Reduction in Cnn dots 1, isoform E (Rcd1) in Drosophila melanogaster

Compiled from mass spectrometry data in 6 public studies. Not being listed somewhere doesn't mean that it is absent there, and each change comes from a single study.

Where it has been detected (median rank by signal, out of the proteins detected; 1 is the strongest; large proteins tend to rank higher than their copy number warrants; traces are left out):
* prepupa  rank 2400 of 6900 (1 study)
* S2R+ cells  rank 2100 of 4200 (1 study)
* larva  rank 2900 of 5000 (1 study)
* head  rank 3900 of 5800 (2 studies, 3700 to 4200)

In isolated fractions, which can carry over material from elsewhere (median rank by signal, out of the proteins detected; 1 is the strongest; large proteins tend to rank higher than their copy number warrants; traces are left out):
* Kc167 cells, nucleus  rank 130 of 3600 (1 study)

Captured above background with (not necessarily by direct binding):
* hangover-FLAG anti-FLAG IP vs untagged control anti-FLAG IP [nuclear extracts of Drosophila S2 cells]: 96× (n=3)
* hangover-GFP anti-GFP IP vs untagged control anti-GFP IP [nuclear extracts of Drosophila S2 cells]: 230× (n=3)